# Proteome of liver from untreated juvenile tiger pufferfish (Takifugu rubripes) (1 to 236 of 7579)

Livers were taken from 8-month-old tiger pufferfish that served as untreated controls in a study of proteomic responses to tetrodotoxin. Tetrodotoxin is a potent blocker of voltage-gated sodium channels. Pufferfish tolerate it and accumulate it from their diet, mainly in the liver, skin and ovary.

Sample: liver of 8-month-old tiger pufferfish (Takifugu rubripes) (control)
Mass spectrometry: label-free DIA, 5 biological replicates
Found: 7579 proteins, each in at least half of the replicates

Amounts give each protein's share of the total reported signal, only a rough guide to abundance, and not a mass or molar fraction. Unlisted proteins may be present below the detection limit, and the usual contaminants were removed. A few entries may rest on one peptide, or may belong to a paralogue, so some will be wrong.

A0A3B5JXD0, Cytidine deaminase  27000 ppm
LOC101063578, Liver-type fatty acid-binding protein  20000 ppm
LOC101063387, Histone H2B  18000 ppm
ef-1a, Elongation factor 1-alpha  17000 ppm
LOC101068629, Histone H2A  16000 ppm
A0A3B5KE40, Betaine-homocysteine methyltransferase  16000 ppm
HBB, Hemoglobin beta subunit  15000 ppm
mdh1, Malate dehydrogenase  14000 ppm
apoA-I, Apolipoprotein A-I  11000 ppm
acta1b/acta1a/actba/…, Actin, alpha skeletal muscle B  10000 ppm
gapdh, Glyceraldehyde-3-phosphate dehydrogenase  9100 ppm
A0A674MBZ0, Protein disulfide-isomerase  7700 ppm
LOC101070601, Fructose-bisphosphate aldolase  7600 ppm
A0A674MCU3, phosphoenolpyruvate carboxykinase (GTP)  7400 ppm
atp5f1a, ATP synthase subunit alpha  7300 ppm
actba/actbb/actbc, Actin, cytoplasmic 1  6400 ppm
A0A3B5JVC6, ATP synthase subunit beta  6100 ppm
LOC101068776, glutathione transferase  5400 ppm
hsp90b1, Endoplasmin  5300 ppm
apo14kDa, 14kDa apolipoprotein  5300 ppm
LOC101063308, Flavin-containing monooxygenase  5100 ppm
hspa5, 78 kDa glucose-regulated protein  5100 ppm
LOC101078894, Alcohol dehydrogenase 1-like  5000 ppm
LOC101068156, Histone H4  5000 ppm
A0A674MEY5, Alanine--glyoxylate aminotransferase  4600 ppm
glud1b, Glutamate dehydrogenase  4500 ppm
LOC101069446, Fatty acid-binding protein, heart-like  4400 ppm
ahcy, Adenosylhomocysteinase  4400 ppm
LOC101071592, Fatty acid-binding protein, heart  4200 ppm
H2RKQ7, Glutamate dehydrogenase  4200 ppm
LOC101065590, Glutathione S-transferase A-like  4000 ppm
H2TJD6, CMP/dCMP-type deaminase domain-containing protein  3900 ppm
LOC101076112, S-adenosylmethionine synthase  3800 ppm
Wap65-2, Hemopexin  3600 ppm
steap4, STEAP4 metalloreductase  3600 ppm
H2RMD1, 40S ribosomal protein S25  3400 ppm
got2, Aspartate aminotransferase  3300 ppm
LOC101065820, Glutathione S-transferase A-like  3300 ppm
rps3, DNA-(apurinic or apyrimidinic site) lyase  3200 ppm
LOC101066100, Keratin, type II cytoskeletal 8-like  3200 ppm
A0A674MEM5, Serotransferrin  3100 ppm
HSP70-3, Heat shock protein family A (Hsp70) member 2  3100 ppm
HBA3, Hemoglobin, alpha embryonic 5  3100 ppm
LOC101062287, Tubulin beta chain  2900 ppm
selenbp1, Methanethiol oxidase  2800 ppm
LOC101068558, Histone H2B  2700 ppm
LOC101078943, Uricase  2700 ppm
A0A3B5K386, Retinol binding protein 2a, cellular  2700 ppm
pdia3, Protein disulfide-isomerase  2600 ppm
pdia4, Protein disulfide-isomerase A4  2600 ppm
rpl4, Ribosomal protein L4  2600 ppm
ERP60, Protein disulfide-isomerase  2600 ppm
LOC101079946, Sulfotransferase  2600 ppm
ppib, Peptidyl-prolyl cis-trans isomerase  2500 ppm
A0A3B5K738, Tubulin beta chain  2500 ppm
TUBB4B, Tubulin beta chain  2400 ppm
hmox, Heme oxygenase  2400 ppm
fau, FAU ubiquitin like and ribosomal protein S30 fusion  2400 ppm
A0A3B5JY71, Large ribosomal subunit protein uL23  2400 ppm
LOC101067942, Large ribosomal subunit protein uL24  2300 ppm
col1a2, Collagen, type I, alpha 2  2300 ppm
rpl18, Ribosomal protein L18  2300 ppm
LOC101069190, Retinol dehydrogenase 7-like  2300 ppm
A0A674MD19, Collagen, type VI, alpha 3  2300 ppm
fgb, Fibrinogen beta chain  2200 ppm
CALR3, Calreticulin  2200 ppm
H2S9M4, Glutamate dehydrogenase  2200 ppm
ANTs6, ADP/ATP translocase  2100 ppm
A0A674MF02, Isocitrate dehydrogenase  2100 ppm
prdx1, Peroxiredoxin-1  2100 ppm
PRDX2, Peroxiredoxin-2  2100 ppm
rpl7, Large ribosomal subunit protein uL30  2100 ppm
LOC101069203, Fructose-1,6-bisphosphatase 1  2100 ppm
anxa10, Annexin  2100 ppm
LOC101076045, Isocitrate dehydrogenase  2100 ppm
LOC101065135, Tyrosine 3-monooxygenase/tryptophan 5-monooxygenase activation protein beta  2100 ppm
hpd, 4-hydroxyphenylpyruvate dioxygenase  2100 ppm
LOC115246826, Glycine N-methyltransferase  2100 ppm
actbb, Actin, cytoplasmic 2  2000 ppm
A0A674NZK0, Si:dkey-103j14.5  2000 ppm
got1, Aspartate aminotransferase  2000 ppm
LOC101069124, Cytochrome P450 3A  2000 ppm
LOC101065544, Alanine--glyoxylate aminotransferase  2000 ppm
rps7, Small ribosomal subunit protein eS7  1900 ppm
rpl14, Large ribosomal subunit protein eL14  1900 ppm
rps18, Small ribosomal subunit protein uS13  1900 ppm
rpl31, Large ribosomal subunit protein eL31  1900 ppm
rps9, Small ribosomal subunit protein uS4  1900 ppm
rps3a, Small ribosomal subunit protein eS1  1900 ppm
A0A3B5KET7, Sushi domain-containing protein  1900 ppm
A0A674MS37, Heat shock protein 90, alpha (cytosolic), class A member 1, tandem duplicate 1  1800 ppm
LOC101076940, Cysteine sulfinic acid decarboxylase  1800 ppm
fah, Fumarylacetoacetase  1800 ppm
rps2, Small ribosomal subunit protein uS5  1800 ppm
LOC101070800, Neutral cholesterol ester hydrolase 1  1800 ppm
grhprb, Glyoxylate reductase/hydroxypyruvate reductase b  1700 ppm
rpl8, Large ribosomal subunit protein uL2  1700 ppm
RPL27A, Large ribosomal subunit protein uL15  1700 ppm
LOC101071471, Elongation factor 1-delta  1700 ppm
eef2, Eukaryotic translation elongation factor 2  1700 ppm
SHMT2, Serine hydroxymethyltransferase  1700 ppm
LOC105416773, Retinol dehydrogenase 7-like  1600 ppm
rpl12, Large ribosomal subunit protein uL11  1600 ppm
fgg, Fibrinogen gamma chain  1600 ppm
ANTs598, ADP/ATP translocase  1600 ppm
rps27a, Ubiquitin-ribosomal protein eL40 fusion protein  1600 ppm
rpl7a, Large ribosomal subunit protein eL8  1600 ppm
asns, Asparagine synthetase [glutamine-hydrolyzing]  1600 ppm
rplp0, 60S acidic ribosomal protein P0  1600 ppm
erp27, Endoplasmic reticulum protein 27  1600 ppm
rack1, Small ribosomal subunit protein RACK1  1500 ppm
A0A674PDY5, Small ribosomal subunit protein uS8  1500 ppm
SN4TDR, Staphylococcal nuclease domain-containing protein  1500 ppm
LOC101063400, Complement C3-like  1500 ppm
LOC101079760, Serine and arginine rich splicing factor 5  1500 ppm
hspa8, Heat shock protein family A (Hsp70) member 8  1500 ppm
LOC101078241, Ependymin-like  1500 ppm
slc25a21, Mitochondrial 2-oxodicarboxylate carrier  1400 ppm
LOC101062298, Carboxylic ester hydrolase  1400 ppm
stt3a, Dolichyl-diphosphooligosaccharide--protein glycosyltransferase subunit STT3A  1400 ppm
NARS1, Asparagine--tRNA ligase, cytoplasmic  1400 ppm
rpn1, Dolichyl-diphosphooligosaccharide--protein glycosyltransferase subunit 1  1400 ppm
RPSA, Small ribosomal subunit protein uS2  1400 ppm
A0A674M9S8, Protein disulfide-isomerase  1400 ppm
rpl11, Large ribosomal subunit protein uL5  1400 ppm
srm, Spermidine synthase  1400 ppm
hadhb, Trifunctional enzyme subunit beta, mitochondrial  1400 ppm
gpd1, Glycerol-3-phosphate dehydrogenase [NAD(+)], cytoplasmic  1400 ppm
rpl13, 60S ribosomal protein L13  1400 ppm
A0A674N2U6, Sarcosine dehydrogenase  1300 ppm
A0A674MVP7, Homogentisate 1,2-dioxygenase  1300 ppm
LOC101067763, Tubulin alpha chain  1300 ppm
LOC101068299, Protein S100  1300 ppm
A0A674PEW1, L-gulonate 3-dehydrogenase  1300 ppm
c3, Complement C3  1300 ppm
rps14, Small ribosomal subunit protein uS11  1300 ppm
rpl6, Large ribosomal subunit protein eL6  1300 ppm
rps4x, 40S ribosomal protein S4  1300 ppm
H2UTP5, Si:dkey-103j14.5  1300 ppm
eno3, Beta-enolase  1300 ppm
hadha, enoyl-CoA hydratase  1200 ppm
A0A674PEG3, Large ribosomal subunit protein eL24  1200 ppm
pipox, Pipecolic acid and sarcosine oxidase  1200 ppm
H2RJS4, 60S ribosomal protein L27  1200 ppm
cfl1, Cofilin 1  1200 ppm
rpl13a, Large ribosomal subunit protein uL13  1200 ppm
A0A3B5JV61, Tubulin, alpha 8 like 3  1200 ppm
slc25a3, Solute carrier family 25 member 3  1200 ppm
LOC101072579, Tubulin beta chain  1200 ppm
A0A674PK40, 40S ribosomal protein S8  1200 ppm
EIF4A1, Eukaryotic initiation factor 4A-II  1200 ppm
ITIH3, Inter-alpha-trypsin inhibitor heavy chain 3  1200 ppm
LOC101077527, Nucleoside diphosphate kinase  1200 ppm
scarb2, Scavenger receptor class B member 2  1200 ppm
cbr1, carbonyl reductase (NADPH)  1200 ppm
DMGDH, Dimethylglycine dehydrogenase  1200 ppm
arf3, ADP-ribosylation factor 3  1100 ppm
hpgd, 15-hydroxyprostaglandin dehydrogenase  1100 ppm
H2SV16, Cystatin domain-containing protein  1100 ppm
LOC101069440, Uncharacterized oxidoreductase YjmC-like  1100 ppm
rps6, 40S ribosomal protein S6  1100 ppm
rpl9, Large ribosomal subunit protein uL6  1100 ppm
LOC101077438, Intermediate filament protein ON3-like  1100 ppm
LOC101073539, UTP--glucose-1-phosphate uridylyltransferase  1100 ppm
LOC101069201, Tubulin beta chain  1100 ppm
LOC101068320, Aldehyde dehydrogenase family 9 member A1  1100 ppm
LOC101068736, Ribosomal protein L19  1100 ppm
A0A3B5KC66, Galectin  1100 ppm
plin2, Perilipin  1100 ppm
hspd1, 60 kDa heat shock protein, mitochondrial  1100 ppm
A0A674M9F7, Small ribosomal subunit protein eS19  1100 ppm
pdia5, Protein disulfide isomerase family A member 5  1100 ppm
LOC105418898, Trypsin-1-like  1100 ppm
rrbp1, Ribosome binding protein 1  1000 ppm
gstz1, maleylacetoacetate isomerase  1000 ppm
atp5f1c, ATP synthase subunit gamma  1000 ppm
LOC101076114, Alpha-1 type I collagen  1000 ppm
LOC101063247, Ras-related protein Rab-8A  1000 ppm
RPS17, Small ribosomal subunit protein eS17  1000 ppm
eif4a2, Eukaryotic initiation factor 4A-II  1000 ppm
LOC101063107, Collagen alpha-1(I) chain-like  1000 ppm
LOC101076410, Nucleoside diphosphate kinase  1000 ppm
acox1, Acyl-coenzyme A oxidase  1000 ppm
isoc2, Isochorismatase domain containing 2  1000 ppm
H2S6Y9, Ig-like domain-containing protein  990 ppm
ssr1, Translocon-associated protein subunit alpha  990 ppm
COL6A1, Collagen, type VI, alpha 1  990 ppm
LOC101075392, Histone H2A  970 ppm
LOC101066992, Trypsin-2  970 ppm
LOC101061990, Tubulin alpha chain  970 ppm
A0A674ML75, Scinderin like b  970 ppm
LOC101073682, Cytochrome P450, family 2, subfamily Y, polypeptide 3  970 ppm
H6PD, Hexose-6-phosphate dehydrogenase/glucose 1-dehydrogenase  960 ppm
pter, Phosphotriesterase-related protein  950 ppm
LOC115246463, Triosephosphate isomerase  950 ppm
ddost, Dolichyl-diphosphooligosaccharide--protein glycosyltransferase 48 kDa subunit  940 ppm
EPPK1, Epiplakin 1  940 ppm
LOC101067131, Protein C2-DOMAIN ABA-RELATED 1-like  920 ppm
LOC101077479, Aldehyde dehydrogenase, mitochondrial  920 ppm
rpl22, Large ribosomal subunit protein eL22  920 ppm
c9, Complement component C9  910 ppm
vcp, Transitional endoplasmic reticulum ATPase  910 ppm
rps16, Small ribosomal subunit protein uS9  910 ppm
dhrs1, Dehydrogenase/reductase 1  910 ppm
CMPK2, Cytidine/uridine monophosphate kinase 2  900 ppm
A0A674N9K1, GTP-binding nuclear protein Ran  900 ppm
LOC101062466, Electron transfer flavoprotein subunit beta  890 ppm
Q90XY6, Glutathione S-transferase omega  890 ppm
SEC61A1, Protein transport protein SEC61 subunit alpha  880 ppm
PGM1, Phosphoglucomutase-1-like  880 ppm
atp5mf, ATP synthase subunit f, mitochondrial  880 ppm
rpl10a, Ribosomal protein  870 ppm
rpl23, Large ribosomal subunit protein uL14  870 ppm
COII, Cytochrome c oxidase subunit 2  870 ppm
A0A3B5K221, Transketolase  870 ppm
cat, Catalase  860 ppm
A0A3B5KQA6, Hydroxysteroid (17-beta) dehydrogenase 4  860 ppm
TMT1A, Methyltransferase-like protein 7A  860 ppm
A0A674MBC7, Phosphoglucomutase-1  860 ppm
A0A674NMU3, Dihydropyrimidinase  860 ppm
pdia6, Protein disulfide-isomerase A6  850 ppm
rpl28, Large ribosomal subunit protein eL28  850 ppm
rpl17, Large ribosomal subunit protein uL22  840 ppm
A0A674MTB8, Pyruvate carboxylase  840 ppm
CLTC, Clathrin heavy chain  840 ppm
eno1, phosphopyruvate hydratase  830 ppm
A0A674MJJ6, Flavin-containing monooxygenase  820 ppm
LOC101065526, Carboxypeptidase B  810 ppm
A0A674NQE8, Succinyl-CoA:3-ketoacid-coenzyme A transferase  810 ppm
pgk1, Phosphoglycerate kinase  810 ppm
lect2, Leukocyte cell derived chemotaxin 2  800 ppm
H2V788, Aldehyde dehydrogenase 7 family, member A1  800 ppm
LOC445928, Ig-like domain-containing protein  800 ppm
pah, phenylalanine 4-monooxygenase  800 ppm
tktb, Transketolase  790 ppm
phb, Prohibitin 1  790 ppm

The most abundant proteins include liver-type fatty acid-binding protein, betaine-homocysteine methyltransferase, phosphoenolpyruvate carboxykinase, alanine-glyoxylate aminotransferase, uricase and apolipoproteins, which fits the hepatocyte's roles in lipid transport, gluconeogenesis, methionine cycling and nitrogen disposal. Hemoglobin and serum proteins such as hemopexin and serotransferrin come from blood held in the organ.